## Regulatory protein BvgR (bvgR), Bordetella pertussis [Q79GT7]

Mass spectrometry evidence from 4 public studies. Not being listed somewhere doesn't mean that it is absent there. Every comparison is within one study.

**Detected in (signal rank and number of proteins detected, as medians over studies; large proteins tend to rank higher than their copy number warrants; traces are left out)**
  cultured cells	rank 470 of 1500 (4 studies, 260 to 890)

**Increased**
  Bordetella pertussis Tohama I cultured in Steiner-Scholte medium | hfq deletion vs wild type, both in iron-depleted medium | 2x (n=4)
  Bordetella pertussis Tohama I cultured in Steiner-Scholte medium | iron-depleted vs iron-replete medium, hfq mutant | 2.4x (n=4)

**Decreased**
  Bordetella pertussis Tohama I bacterial cells grown in Stainer-Scholte medium | JN1 rplN 5'-UTR mutant vs wild type | 1.6x (n=3)
  Bordetella pertussis Tohama I cells grown in Stainer-Scholte medium | 50 mM MgSO4 modulating conditions vs non-modulating conditions, in wild type | 10x (n=5)